# aroC (Chorismate synthase) in Streptomyces coelicolor

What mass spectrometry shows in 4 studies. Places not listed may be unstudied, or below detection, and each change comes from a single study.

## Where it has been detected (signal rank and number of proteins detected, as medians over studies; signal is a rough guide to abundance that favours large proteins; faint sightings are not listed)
  cultured cells	#310 of 1900 (4 studies, 140 to 410)

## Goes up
  Streptomyces coelicolor colonies grown on SFM agar | strain 2H1I vs wild type | 1.6× (n=3)
  Streptomyces coelicolor colonies grown on SFM agar | strain 9H1A vs wild type | 1.6× (n=3)